## Ribulose-phosphate 3-epimerase (SPAC31G5.05c), Schizosaccharomyces pombe [O14105]

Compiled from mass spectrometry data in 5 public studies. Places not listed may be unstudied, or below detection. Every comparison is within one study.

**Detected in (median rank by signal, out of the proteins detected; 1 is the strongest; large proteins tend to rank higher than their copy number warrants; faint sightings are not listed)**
* cultured cells: rank 530 of 1800 (4 studies, 370 to 790)

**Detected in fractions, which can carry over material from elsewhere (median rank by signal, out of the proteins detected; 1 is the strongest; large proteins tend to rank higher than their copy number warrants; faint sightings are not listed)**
* cultured cells, culture medium: rank 290 of 2800 (1 study)

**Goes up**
* culture medium of Schizosaccharomyces pombe cells grown in defined synthetic medium for 12 h; phosphate starvation for 12 h vs phosphate-replete medium: 1.7-fold (n=3)

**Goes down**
* fission yeast p41-nmt1:slp1 cells grown in EMM; thiamine (6 h, slp1 repression) vs 0 h: 1.6-fold (n=4)